Title: Fatty acids and bile acids in cecal contents of high-fat-fed 129S6 male mice

Male 129S6 mice, a metabolic-syndrome-resistant strain from a different vendor than the related 129S1, were fed a diet with 60% of calories from fat for 12 weeks. Cecal contents were collected after a short fast. Fatty acids and bile acids were measured by reversed-phase chromatography with negative-mode mass spectrometry.

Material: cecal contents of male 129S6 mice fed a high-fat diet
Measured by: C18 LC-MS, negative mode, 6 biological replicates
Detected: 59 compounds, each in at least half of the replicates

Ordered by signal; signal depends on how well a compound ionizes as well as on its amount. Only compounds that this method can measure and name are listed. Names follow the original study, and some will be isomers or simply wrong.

1. Tauromuricholic acid
2. Taurocholic acid
3. Taurodeoxycholic acid
4. Deoxycholic acid
5. Oleic acid
6. Taurochenodeoxycholic acid
7. alpha-Muricholic acid
8. Linoleic acid
9. Tauroursodeoxycholic acid
10. Palmitic acid
11. Stearic acid
12. 2-Hydroxyhexadecanoic acid
13. Palmitoleic acid
14. Arachidonic acid
15. Taurolithocholic acid
16. 2-Hydroxystearic acid
17. Docosahexaenoic acid
18. Eicosatrienoic acid
19. Eicosenoic acid
20. alpha-Linolenic acid
21. Eicosadienoic acid
22. Adrenic acid
23. 3-Hydroxyhexanoic acid
24. Lauric acid
25. Pentadecanoic acid
26. Capric acid
27. 13-Docosenoic acid
28. Arachidic acid
29. Docosapentaenoic acid
30. 3-Hydroxyoctanoic acid
31. Glucose
32. Phenyllactic acid
33. 12-HETE
34. Heptadecanoic acid
35. Azelaic acid
36. Eicosapentaenoic acid
37. Myristic acid
38. Indoleacetic acid
39. 13-HODE
40. 15-HETE
41. Nonadecanoic acid
42. 16-Hydroxypalmitic acid
43. 2-Hydroxyoleic acid
44. Hexadecanedioic acid
45. Tridecanoic acid
46. Dodecanedioic acid
47. Palmitoylethanolamide
48. 4-Hydroxyphenylacetic acid
49. Tetradecanedioic acid
50. Undecanedioic acid
51. Sebacic acid
52. 17-Methylstearic acid
53. N-Formylmethionine
54. 12,13-DiHOME
55. N-Acetyltyrosine
56. Myristoleic acid
57. Eicosanedioic acid
58. 3-Methyladipic acid
59. 3-Hydroxydecanoic acid

Taurine-conjugated bile acids lead the list, chiefly tauromuricholic and taurocholic acids, with taurodeoxycholic acid third. Free long-chain fatty acids rank lower.